Proteome of Bacillus subtilis NCIB 3610 pellicle biofilm at 32 hours compared with 8 hours (1 to 349 of 1049)

Pellicle biofilms of the undomesticated Bacillus subtilis strain NCIB 3610 were collected at 8 and 32 hours. Whole-pellicle protein extracts were compared by label-free mass spectrometry. By 32 hours the biofilm is mature and nutrient-limited, and a subset of cells enters sporulation.

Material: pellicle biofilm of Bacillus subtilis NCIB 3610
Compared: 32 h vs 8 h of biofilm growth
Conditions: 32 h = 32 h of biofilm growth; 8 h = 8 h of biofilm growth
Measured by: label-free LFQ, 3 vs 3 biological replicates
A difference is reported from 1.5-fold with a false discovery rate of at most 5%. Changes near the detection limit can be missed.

Of 2473 proteins compared, 528 were higher and 521 lower in “32 h” than in “8 h”.

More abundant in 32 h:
gene name,description,fold,replicates agreeing,q
folE2,GTP cyclohydrolase FolE2,210×,3/3,0.004
yrpE,Probable metal-binding protein YrpE,150×,3/3,0.007
yurO,Uncharacterized ABC transporter extracellular-binding protein YurO,120×,3/3,0.002
ntdA,3-oxo-glucose-6-phosphate:glutamate aminotransferase,110×,3/3,0.0009
cypX,Pulcherriminic acid synthase,100×,3/3,0.01
phoB,Alkaline phosphatase 3,95×,3/3,0.02
ntdB,Kanosamine-6-phosphate phosphatase,91×,3/3,0.0009
ntdC,Glucose-6-phosphate 3-dehydrogenase,86×,3/3,0.003
sdpR,Transcriptional repressor SdpR,74×,3/3,0.0005
yxnB,Uncharacterized protein YxnB,66×,3/3,0.004
yrpD,Uncharacterized protein YrpD,64×,3/3,0.003
tagC,Putative major teichoic acid biosynthesis protein C,64×,3/3,0.0003
znuA,High-affinity zinc uptake system protein ZnuA,60×,3/3,0.0003
estA,Lipase EstA,54×,3/3,0.0009
pchR,HTH-type transcriptional regulator PchR,54×,3/3,0.003
asnH,Asparagine synthetase [glutamine-hydrolyzing] 2,52×,3/3,0.0005
yvmC,Cyclo(L-leucyl-L-leucyl) synthase,48×,3/3,0.05
tenI,Thiazole tautomerase,46×,3/3,0.0009
thiD,Hydroxymethylpyrimidine/phosphomethylpyrimidine kinase,43×,3/3,0.0002
safA,SpoIVD-associated factor A,41×,3/3,0.03
xylA,Xylose isomerase,40×,3/3,0.002
thiO,Glycine oxidase,40×,3/3,0.001
yxbA,Uncharacterized protein YxbA,38×,3/3,0.0002
tuaF,Teichuronic acid biosynthesis protein TuaF,35×,3/3,0.02
ycgJ,Uncharacterized methyltransferase YcgJ,34×,3/3,0.02
qdoI,"Quercetin 2,3-dioxygenase",33×,3/3,0.004
glcD,Glycolate oxidase subunit GlcD,32×,3/3,0.002
acoA,"Acetoin:2,6-dichlorophenolindophenol oxidoreductase subunit alpha",30×,3/3,0.009
bglC,Aryl-phospho-beta-D-glucosidase BglC,29×,3/3,0.004
tuaG,Putative teichuronic acid biosynthesis glycosyltransferase TuaG,29×,3/3,0.004
yhjG,Uncharacterized aromatic compound monooxygenase YhjG,28×,3/3,0.03
yobO,Putative phage-related protein YobO,27×,3/3,0.0004
tuaD,UDP-glucose 6-dehydrogenase TuaD,27×,3/3,0.01
yciC,Zinc chaperone YciC,25×,3/3,0.002
thiG,Thiazole synthase,24×,3/3,0.0004
yciB,"Putative L,D-transpeptidase YciB",24×,3/3,0.0005
rpmE2,Large ribosomal subunit protein bL31B,24×,3/3,0.0005
yqgH,Probable ABC transporter permease protein YqgH,24×,3/3,0.02
bpr,Bacillopeptidase F,23×,3/3,0.0005
yxbB,Uncharacterized protein YxbB,23×,3/3,0.0005
alsS,Acetolactate synthase,23×,3/3,0.01
dacF,D-alanyl-D-alanine carboxypeptidase DacF,23×,2/2,0.04
frlD,Fructosamine kinase FrlD,22×,3/3,0.003
racA,Chromosome-anchoring protein RacA,21×,2/2,0.03
pstS,Phosphate-binding protein PstS,21×,3/3,0.008
yorB,SPbeta prophage-derived uncharacterized protein YorB,21×,3/3,0.01
tenA,Aminopyrimidine aminohydrolase,21×,3/3,0.0005
thiC,Phosphomethylpyrimidine synthase,21×,3/3,0.005
frlB,Fructosamine deglycase FrlB,20×,3/3,0.003
yhcN,Probable spore germination lipoprotein YhcN,18×,3/3,0.008
yfmG,Uncharacterized protein YfmG,18×,3/3,0.006
bslA,Biofilm-surface layer protein A,18×,3/3,0.003
yxaL,Uncharacterized protein YxaL,17×,3/3,0.03
ydzF,Uncharacterized HTH-type transcriptional regulator YdzF,16×,3/3,0.02
skfC,Sporulation-killing factor biosynthesis protein SkfC,16×,3/3,0.003
yxbC,Uncharacterized protein YxbC,16×,3/3,0.0005
xylB,Xylulose kinase,16×,3/3,0.003
ykoF,Putative HMP/thiamine-binding protein YkoF,16×,3/3,0.001
xynB,Beta-xylosidase,15×,3/3,0.002
opuBC,Choline-binding protein,15×,3/3,0.01
ybfG,Uncharacterized protein YbfG,14×,3/3,0.0007
xkdM,Phage-like element PBSX protein XkdM,14×,3/3,0.003
veg,Protein Veg,13×,3/3,0.04
ybfO,Putative hydrolase YbfO,13×,3/3,0.003
ybfP,Uncharacterized HTH-type transcriptional regulator YbfP,13×,3/3,0.004
isp,Major intracellular serine protease,12×,3/3,0.003
abf2,Intracellular exo-alpha-L-arabinofuranosidase 2,12×,3/3,0.007
acoB,"Acetoin:2,6-dichlorophenolindophenol oxidoreductase subunit beta",11×,3/3,0.02
dhaS,Putative aldehyde dehydrogenase DhaS,11×,3/3,0.0003
yjzH,Uncharacterized protein YjzH,11×,3/3,0.005
pstB1,Phosphate import ATP-binding protein PstB 1,11×,3/3,0.01
bsdC,Phenolic acid decarboxylase,10×,3/3,0.002
lcfA,Long-chain-fatty-acid--CoA ligase,10×,3/3,0.002
xkdK,Phage-like element PBSX protein XkdK,10×,3/3,0.02
ycbJ,Uncharacterized protein YcbJ,10×,3/3,0.0002
nagZ,Beta-hexosaminidase,9.9×,3/3,0.003
yurJ,Uncharacterized ABC transporter ATP-binding protein YurJ,9.7×,3/3,0.02
yqgI,Probable ABC transporter permease protein YqgI,9.1×,3/3,0.04
rpsN2,Small ribosomal subunit protein uS14A,9.1×,3/3,0.002
ytzE,Uncharacterized HTH-type transcriptional regulator YtzE,8.5×,2/2,0.005
alsD,Alpha-acetolactate decarboxylase,8.5×,3/3,0.006
dhbA,"2,3-dihydro-2,3-dihydroxybenzoate dehydrogenase",8.5×,3/3,0.002
mmgF,2-methylisocitrate lyase,8.3×,3/3,0.02
fadA,3-ketoacyl-CoA thiolase,8.2×,3/3,0.01
yxbD,Uncharacterized protein YxbD,8.2×,3/3,0.0006
dppA,D-aminopeptidase,8.1×,3/3,0.002
yddJ,Uncharacterized protein YddJ,7.8×,3/3,0.0005
cutI,Copper-binding protein CutI,7.6×,3/3,0.0004
ptsG,PTS system glucose-specific EIICBA component,7.5×,3/3,0.0004
pstB2,Phosphate import ATP-binding protein PstB 2,7.4×,3/3,0.01
ybdZ,Uncharacterized protein YbdZ,7.2×,3/3,0.003
ykoD,Putative HMP/thiamine import ATP-binding protein YkoD,7.1×,3/3,0.003
nfeD1,Membrane protein NfeD1b,7×,3/3,0.001
ycbU,Uncharacterized aminotransferase YcbU,7×,3/3,0.0005
racX,Broad specificity amino-acid racemase RacX,7×,3/3,0.0005
kduD,2-dehydro-3-deoxy-D-gluconate 5-dehydrogenase,6.9×,3/3,0.0002
floT,Flotillin-like protein FloT,6.9×,3/3,0.0009
yqaC,Uncharacterized protein YqaC,6.7×,3/3,0.003
kduI,4-deoxy-L-threo-5-hexosulose-uronate ketol-isomerase,6.7×,3/3,0.0001
amiN,Amicoumacin kinase,6.6×,3/3,0.0005
ylmB,N-formyl-4-amino-5-aminomethyl-2-methylpyrimidine deformylase,6.6×,3/3,0.002
yokH,SPbeta prophage-derived uncharacterized protein YokH,6.6×,3/3,0.006
cutJ,Copper transport protein CutJ,6.5×,3/3,0.0005
yokD,SPbeta prophage-derived aminoglycoside N(3')-acetyltransferase-like protein YokD,6.4×,3/3,0.0005
acoC,Dihydrolipoyllysine-residue acetyltransferase component of acetoin cleaving system,6.4×,3/3,0.02
fhuD,Iron(3+)-hydroxamate-binding protein FhuD,6.3×,3/3,0.004
dinB,Protein DinB,6.3×,3/3,0.0006
rapH,Response regulator aspartate phosphatase H,6.2×,3/3,0.0007
hmoA,Heme-degrading monooxygenase HmoA,6.2×,3/3,0.0003
cotA,Laccase,6.1×,3/3,0.02
znuC,High-affinity zinc uptake system ATP-binding protein ZnuC,6.1×,3/3,0.0005
ycgT,Ferredoxin--NADP reductase 1,6.1×,3/3,0.003
xkdN,Phage-like element PBSX protein XkdN,6×,3/3,0.01
fadH,"Probable 2,4-dienoyl-CoA reductase [(2E)-enoyl-CoA-producing]",6×,3/3,0.003
dppE,Dipeptide-binding protein DppE,6×,3/3,0.003
yycN,Uncharacterized N-acetyltransferase YycN,5.9×,3/3,0.0009
floA,Flotillin-like protein FloA,5.7×,3/3,0.0002
pbpE,Penicillin-binding protein 4*,5.6×,3/3,0.0005
ureB,Urease subunit beta,5.6×,3/3,0.007
fadN,Probable 3-hydroxyacyl-CoA dehydrogenase,5.5×,3/3,0.02
maeN,Na(+)-malate symporter,5.5×,2/2,0.03
glxK,Glycerate kinase,5.5×,3/3,0.0005
yqfB,Membrane protein YqfB,5.4×,3/3,0.005
pcp,Pyrrolidone-carboxylate peptidase,5.4×,3/3,0.0005
yisT,Uncharacterized protein YisT,5.4×,3/3,0.002
ykfC,Gamma-D-glutamyl-L-lysine dipeptidyl-peptidase,5.3×,3/3,0.001
ykuP,Probable flavodoxin 2,5.3×,3/3,0.009
yfmK,Uncharacterized N-acetyltransferase YfmK,5.3×,3/3,0.0009
ctaD,Cytochrome c oxidase subunit 1,5.2×,3/3,0.02
ykfB,L-Ala-D/L-Glu epimerase,5.1×,3/3,0.003
fadE,Probable acyl-CoA dehydrogenase,5.1×,3/3,0.01
skfE,SkfA peptide export ATP-binding protein SkfE,4.9×,3/3,0.02
yvgL,Putative ABC transporter substrate-binding lipoprotein YvgL,4.8×,3/3,0.002
dhbE,"2,3-dihydroxybenzoate-AMP ligase",4.8×,3/3,0.003
ntdR,NTD biosynthesis operon regulator NtdR,4.8×,3/3,0.0004
hfq,RNA-binding protein Hfq,4.8×,3/3,0.002
pnbA,Para-nitrobenzyl esterase,4.8×,3/3,0.0005
yvkC,Uncharacterized phosphotransferase YvkC,4.8×,3/3,0.02
dhbF,Dimodular nonribosomal peptide synthase,4.8×,3/3,0.004
ureC,Urease subunit alpha,4.8×,3/3,0.01
ytaP,Putative hydrolase YtaP,4.7×,3/3,0.02
ydaF,Putative ribosomal N-acetyltransferase YdaF,4.6×,3/3,0.001
ydjP,AB hydrolase superfamily protein YdjP,4.6×,3/3,0.0006
proH,Pyrroline-5-carboxylate reductase 1,4.5×,2/2,0.01
dhbB,Isochorismatase,4.5×,3/3,0.002

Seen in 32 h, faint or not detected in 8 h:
gene name,description,replicates detected
cotB,Spore coat protein B,3/3
cotG,Spore coat protein G,3/3
yurM,Probable ABC transporter permease protein YurM,3/3
yvmA,Uncharacterized MFS-type transporter YvmA,3/3
sspA,"Small, acid-soluble spore protein A",3/3
ybdN,Uncharacterized protein YbdN,3/3
nprE,Bacillolysin,3/3
yydF,Putative exported peptide YydF,3/3
yyaH,Uncharacterized protein YyaH,3/3
xlyA,N-acetylmuramoyl-L-alanine amidase XlyA,3/3
gdh,Glucose 1-dehydrogenase,3/3
yodI,Uncharacterized protein YodI,3/3
cotW,Spore coat protein W,3/3
ybdO,Uncharacterized protein YbdO,3/3
ykuS,UPF0180 protein YkuS,3/3
spoIIE,Stage II sporulation protein E,3/3
yhaX,Stress response protein YhaX,3/3
cotX,Spore coat protein X,3/3
ynzH,Uncharacterized protein YnzH,3/3
xynD,Arabinoxylan arabinofuranohydrolase,3/3
tuaA,Putative undecaprenyl-phosphate N-acetylgalactosaminyl 1-phosphate transferase,3/3
coxA,Sporulation cortex protein CoxA,3/3
yxiO,Uncharacterized MFS-type transporter YxiO,3/3
ywfA,Uncharacterized MFS-type transporter YwfA,3/3
cotJA,Protein CotJA,3/3
ypeB,Sporulation protein YpeB,3/3
yhfN,Uncharacterized metalloprotease YhfN,3/3
lrgB,Antiholin-like protein LrgB,3/3
yitP,Uncharacterized protein YitP,3/3
yutG,Uncharacterized protein YutG,3/3
yxeE,Protein YxeE,3/3
mmgA,Acetyl-CoA acetyltransferase,3/3
ykvO,Uncharacterized oxidoreductase YkvO,3/3
licC,Lichenan permease IIC component,3/3
spoIVFA,Stage IV sporulation protein FA,3/3
xlyB,N-acetylmuramoyl-L-alanine amidase XlyB,3/3

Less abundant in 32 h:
gene name,protein name,fold,replicates agreeing,q
ldh,L-lactate dehydrogenase,190×,3/3,0.002
yoaE,Probable oxidoreductase YoaE,130×,3/3,0.005
zur,Zinc-specific metallo-regulatory protein,66×,3/3,0.002
lytF,Peptidoglycan endopeptidase LytF,52×,3/3,0.0002
ydhK,Uncharacterized protein YdhK,30×,3/3,0.0001
cypC,Fatty-acid peroxygenase,28×,3/3,0.01
lytB,Amidase enhancer,26×,2/2,0.0004
gspA,General stress protein A,26×,3/3,0.005
csbD,Stress response protein CsbD,25×,3/3,0.01
copA,Copper-exporting P-type ATPase,25×,3/3,0.0001
pgdS,Gamma-DL-glutamyl hydrolase,25×,2/2,0.003
flhP,Flagellar hook-basal body complex protein FlhP,25×,2/2,0.0005
yvyC,Uncharacterized protein YvyC,24×,3/3,0.002
yjgC,Probable oxidoreductase YjgC,24×,3/3,0.0007
yjgD,Uncharacterized protein YjgD,24×,2/2,0.0005
yerD,Glutamate synthase large subunit-like protein YerD,23×,2/2,0.0007
ygxB,Uncharacterized protein YgxB,22×,3/3,0.003
ykgA,Uncharacterized protein YkgA,19×,3/3,0.007
cadA,"Cadmium, zinc and cobalt-transporting ATPase",19×,3/3,0.0002
ribR,RNA-binding riboflavin kinase RibR,17×,2/2,0.02
hag,Flagellin,16×,3/3,0.006
rpmE,Large ribosomal subunit protein bL31,16×,3/3,0.0001
epsE,Putative glycosyltransferase EpsE,16×,2/2,0.04
mtaB,Threonylcarbamoyladenosine tRNA methylthiotransferase MtaB,15×,3/3,0.008
aldX,Putative aldehyde dehydrogenase AldX,15×,2/2,0.007
lutA,Lactate utilization protein A,15×,2/2,0.0005
motB,Motility protein B,14×,3/3,0.008
yqaR,Uncharacterized protein YqaR,14×,2/2,0.005
yoaB,Putative transporter YoaB,14×,3/3,0.0009
yoxC,Uncharacterized protein YoxC,12×,3/3,0.003
yvyF,Uncharacterized protein YvyF,12×,2/2,0.0005
ycdF,Glucose 1-dehydrogenase 2,12×,3/3,0.0003
flgL,Flagellar hook-associated protein 3,11×,3/3,0.005
pyrK,"Dihydroorotate dehydrogenase B (NAD(+)), electron transfer subunit",11×,3/3,0.0002
penP,Beta-lactamase,11×,3/3,0.006
lytC,N-acetylmuramoyl-L-alanine amidase LytC,10×,3/3,0.02
yxkC,Uncharacterized protein YxkC,10×,3/3,0.0008
treA,Trehalose-6-phosphate hydrolase,10×,3/3,0.004
yflT,General stress protein 17M,9.8×,3/3,0.002
fliP,Flagellar biosynthetic protein FliP,9.8×,2/2,0.001
ywzC,UPF0741 protein YwzC,9.8×,2/2,0.002
sumT,Uroporphyrinogen-III C-methyltransferase,9.7×,2/2,0.006
yvaQ,Putative sensory transducer protein YvaQ,9.7×,3/3,0.009
yhdF,Uncharacterized oxidoreductase YhdF,9.5×,2/2,0.007
ysnF,Stress response protein YsnF,9×,3/3,0.01
flhF,Flagellar biosynthesis protein FlhF,9×,3/3,0.0006
csbB,Putative glycosyltransferase CsbB,8.9×,2/2,0.001
tlpB,Methyl-accepting chemotaxis protein TlpB,8.8×,3/3,0.04
ydbD,Manganese catalase,8.7×,3/3,0.002
fliS,Flagellar secretion chaperone FliS,8.6×,2/2,0.01
yvbI,Uncharacterized protein YvbI,8.6×,3/3,0.0004
mcpC,Methyl-accepting chemotaxis protein McpC,8.5×,3/3,0.0003
motA,Motility protein A,8.4×,3/3,0.002
yfhF,Epimerase family protein YfhF,8.1×,3/3,0.0006
purF,Amidophosphoribosyltransferase,8×,3/3,0.0009
gamP,PTS system glucosamine-specific EIICBA component,7.9×,3/3,0.0002
yxaB,General stress protein 30,7.7×,3/3,0.003
ltaS1,Lipoteichoic acid synthase 1,7.7×,3/3,0.02
dnaG,DNA primase,7.6×,3/3,0.02
hemAT,Heme-based aerotactic transducer HemAT,7.5×,3/3,0.0005
sufU,Zinc-dependent sulfurtransferase SufU,7.4×,3/3,0.0002
ygaE,UPF0421 protein YgaE,7.4×,2/2,0.005
trhP1,tRNA hydroxylation protein P1,7.3×,3/3,0.008
tcyN,L-cystine import ATP-binding protein TcyN,7.3×,3/3,0.02
rlmCD,23S rRNA (uracil-C(5))-methyltransferase RlmCD,7.2×,3/3,0.007
gamA,Glucosamine-6-phosphate deaminase 2,7×,3/3,0.001
yxbG,Uncharacterized oxidoreductase YxbG,7×,3/3,0.006
ybgF,Uncharacterized amino acid permease YbgF,7×,3/3,0.002
flgG,Flagellar basal-body rod protein FlgG,6.9×,3/3,0.006
cheV,Chemotaxis protein CheV,6.9×,3/3,0.002
rsbRD,RsbT co-antagonist protein RsbRD,6.8×,3/3,0.02
mcpB,Methyl-accepting chemotaxis protein McpB,6.7×,3/3,0.003
yccF,Uncharacterized protein YccF,6.5×,3/3,0.02
ydaT,Uncharacterized protein YdaT,6.3×,3/3,0.01
srfAC,Surfactin synthase subunit 3,6.3×,3/3,0.002
cheC,CheY-P phosphatase CheC,6.3×,2/2,0.003
udk,Uridine kinase,6.3×,3/3,0.0005
katE,Catalase-2,6.2×,3/3,0.0002
mcpA,Methyl-accepting chemotaxis protein McpA,6.2×,3/3,0.002
ydaE,Probable D-lyxose ketol-isomerase,6.1×,2/2,0.04
flgK,Flagellar hook-associated protein 1,5.8×,3/3,0.008
srfAA,Surfactin synthase subunit 1,5.8×,3/3,0.003
mtrA,Methylthioribose transporter,5.7×,2/2,0.002
yfmT,Benzaldehyde dehydrogenase YfmT,5.7×,3/3,0.002
trpE,Anthranilate synthase component 1,5.6×,3/3,0.0002
yxaF,Uncharacterized HTH-type transcriptional regulator YxaF,5.6×,3/3,0.0009
carA,Carbamoyl phosphate synthase arginine-specific small chain,5.6×,3/3,0.0005
tcyL,L-cystine transport system permease protein TcyL,5.5×,3/3,0.006
srfAB,Surfactin synthase subunit 2,5.3×,3/3,0.002
cdd,Cytidine deaminase,5.3×,3/3,0.004
pyrD,"Dihydroorotate dehydrogenase B (NAD(+)), catalytic subunit",5.1×,3/3,0.004
cheW,Chemotaxis protein CheW,5.1×,3/3,0.005
iolG,Inositol 2-dehydrogenase/D-chiro-inositol 3-dehydrogenase,5.1×,3/3,0.007
ypvA,Probable ATP-dependent helicase YpvA,5.1×,3/3,0.0007
yvyG,Uncharacterized protein YvyG,5×,2/2,0.02
cheB,Protein-glutamate methylesterase/protein-glutamine glutaminase,5×,2/2,0.0006
rapF,Regulatory protein RapF,5×,3/3,0.008
yvrE,Putative sugar lactone lactonase YvrE,4.9×,3/3,0.001
rlmN,Probable dual-specificity RNA methyltransferase RlmN,4.8×,3/3,0.002
rapC,Regulatory protein RapC,4.8×,3/3,0.002
iolI,Inosose isomerase,4.8×,3/3,0.002
mutM,Formamidopyrimidine-DNA glycosylase,4.8×,3/3,0.001
pbpA,Penicillin-binding protein 2A,4.8×,3/3,0.001
yfmS,Putative sensory transducer protein YfmS,4.7×,3/3,0.003
moeB,Molybdopterin-synthase adenylyltransferase,4.7×,3/3,0.003
yxeN,Probable amino-acid permease protein YxeN,4.6×,3/3,0.004
srfAD,Surfactin synthase thioesterase subunit,4.5×,3/3,0.004
iolJ,6-phospho-5-dehydro-2-deoxy-D-gluconate aldolase,4.5×,3/3,0.002
tdk,Thymidine kinase,4.5×,2/2,0.003
fliL,Flagellar protein FliL,4.5×,3/3,0.004
flhO,Flagellar hook-basal body complex protein FlhO,4.5×,3/3,0.004
ypuI,Uncharacterized protein YpuI,4.4×,3/3,0.005
ykuT,Uncharacterized MscS family protein YkuT,4.4×,3/3,0.007
glpQ,Glycerophosphodiester phosphodiesterase,4.4×,3/3,0.006
yhxD,Uncharacterized oxidoreductase YhxD,4.3×,3/3,0.0006
cpaA,Putative Na(+)/H(+) antiporter YjbQ,4.3×,2/2,0.003
yfiV,Uncharacterized HTH-type transcriptional regulator YfiV,4.3×,3/3,0.002
trhP2,tRNA hydroxylation protein P2,4.3×,3/3,0.002
nusB,Transcription antitermination protein NusB,4.2×,3/3,0.004
rnmV,Ribonuclease M5,4.2×,2/2,0.003
ykyA,Uncharacterized lipoprotein YkyA,4.2×,2/2,0.03
mtlF,Mannitol-specific phosphotransferase enzyme IIA component,4.2×,3/3,0.01
ugtP,Processive diacylglycerol beta-glucosyltransferase,4.1×,3/3,0.008
coaX,Type III pantothenate kinase,4.1×,3/3,0.001
sigD,RNA polymerase sigma-D factor,4.1×,3/3,0.01
yrrT,Uncharacterized methyltransferase YrrT,4×,3/3,0.002
yrvJ,Putative N-acetylmuramoyl-L-alanine amidase YrvJ,4×,3/3,0.006
yjcP,Uncharacterized protein YjcP,4×,3/3,0.008
fliY,Flagellar motor switch phosphatase FliY,4×,3/3,0.01
ycgE,Uncharacterized HTH-type transcriptional regulator YcgE,3.9×,3/3,0.01
aldY,Putative aldehyde dehydrogenase AldY,3.9×,3/3,0.002
speA,Arginine decarboxylase,3.8×,3/3,0.002
ohrB,Organic hydroperoxide resistance protein OhrB,3.8×,3/3,0.0005
cheA,Chemotaxis protein CheA,3.8×,3/3,0.004
iolH,Protein IolH,3.7×,3/3,0.001
fdhD,Sulfur carrier protein FdhD,3.7×,2/2,0.007
aimA,Glutamate/serine transporter AimA,3.7×,3/3,0.01
rsmA,Ribosomal RNA small subunit methyltransferase A,3.6×,3/3,0.003
adhA,Probable formaldehyde dehydrogenase AdhA,3.6×,2/2,0.03
yfkA,Putative protein YfkA,3.6×,3/3,0.02
yclM,Aspartokinase 3,3.6×,3/3,0.002
ywdH,Putative aldehyde dehydrogenase YwdH,3.6×,3/3,0.003
copZ,Copper chaperone CopZ,3.6×,3/3,0.004
ydfF,Uncharacterized HTH-type transcriptional regulator YdfF,3.6×,3/3,0.04

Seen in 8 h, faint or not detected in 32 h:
gene name,protein,replicates detected
epr,Minor extracellular protease Epr,3/3
csbC,Probable metabolite transport protein CsbC,3/3
yyaE,Probable oxidoreductase YyaE,3/3
narH,Nitrate reductase beta chain,3/3
corA,Magnesium transport protein CorA,3/3
yvcD,TPR repeat-containing protein YvcD,3/3
lytG,Exo-glucosaminidase LytG,3/3
treP,PTS system trehalose-specific EIIBC component,3/3
lctP,L-lactate permease,3/3
yqhB,UPF0053 protein YqhB,3/3
fliZ,Flagellar biosynthetic protein FliZ,3/3
ybcH,Uncharacterized protein YbcH,3/3
sdhC,Succinate dehydrogenase cytochrome b558 subunit,3/3
degR,Regulatory protein DegR,3/3
yvdA,Putative carbonic anhydrase YvdA,3/3
ybxI,Probable beta-lactamase YbxI,3/3
ycnB,Uncharacterized MFS-type transporter YcnB,3/3
mtlR,Transcriptional regulator MtlR,3/3
uptA,Undecaprenyl phosphate transporter A,3/3
natA,ABC transporter ATP-binding protein NatA,3/3
yxdK,Sensor histidine kinase YxdK,3/3
menA,"1,4-dihydroxy-2-naphthoate octaprenyltransferase",3/3
ywcC,Uncharacterized HTH-type transcriptional regulator YwcC,3/3
cwlQ,Bifunctional muramidase/lytic transglycosylase CwlQ,3/3

L-lactate dehydrogenase drops sharply and the lactate permease LctP is not detected at 32 hours, while the acetoin-catabolism protein AcoA increases. The pulcherriminic acid synthase CypX and the cyclodipeptide synthase YvmC, which together make the iron chelator pulcherrimin, rise strongly, along with the kanosamine-producing NtdABC enzymes. The spore proteins CotB, CotG and SspA are detected only at 32 hours, reflecting sporulating cells within the mature biofilm.